## VNN1 (Pantetheinase), Bos taurus

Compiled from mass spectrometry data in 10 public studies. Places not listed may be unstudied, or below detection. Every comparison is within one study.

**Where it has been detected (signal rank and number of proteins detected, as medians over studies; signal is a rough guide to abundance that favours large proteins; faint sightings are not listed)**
- blood serum — no. 63 of 400 (1 study)
- blood plasma — no. 140 of 220 (2 studies, 110 to 170)
- vitreous humor — no. 380 of 1200 (1 study)
- rumen wall — no. 290 of 560 (1 study)
- submandibular gland — no. 780 of 3100 (1 study)
- 8-12 cell embryo — no. 820 of 1600 (1 study)
- kidney — no. 2900 of 5200 (1 study)

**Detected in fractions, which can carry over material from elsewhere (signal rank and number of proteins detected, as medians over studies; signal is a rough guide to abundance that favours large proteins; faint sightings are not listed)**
- fetal bovine serum, small extracellular vesicles — no. 53 of 800 (1 study)

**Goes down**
- blood serum of dairy cows | subclinical mastitis vs healthy | 1.3x (n=10)
- small extracellular vesicles isolated by ultracentrifugation from foetal bovine serum | heat inactivation after EV depletion vs no heat inactivation | 2.8x (n=3)
- small extracellular vesicles isolated by ultracentrifugation from foetal bovine serum | heat inactivation after EV depletion vs heat inactivation before EV depletion | 4.8x (n=3)